Equus caballus CDP-diacylglycerol--inositol 3-phosphatidyltransferase (CDIPT) [A0A9L0TAQ4]

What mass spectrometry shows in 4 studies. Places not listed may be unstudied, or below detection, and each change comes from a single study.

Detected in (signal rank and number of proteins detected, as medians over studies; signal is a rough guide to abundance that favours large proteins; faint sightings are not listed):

- deep digital flexor tendon	no. 1100 of 3900 (1 study)
- common digital extensor tendon	no. 1500 of 3800 (1 study)
- articular cartilage	no. 1400 of 3000 (1 study)
- superficial digital flexor tendon	no. 1900 of 4600 (1 study)
- myofibroblasts	no. 1900 of 3200 (1 study)
- left ventricle	no. 2900 of 4500 (1 study)